PC O-34:7

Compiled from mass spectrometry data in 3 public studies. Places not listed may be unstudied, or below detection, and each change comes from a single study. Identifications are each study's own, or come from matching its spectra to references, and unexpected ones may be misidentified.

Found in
liver (Mus musculus): 1 study
lung (Mus musculus): 1 study

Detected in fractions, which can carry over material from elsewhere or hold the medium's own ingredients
skeletal muscle, mitochondria (Mus musculus): 1 study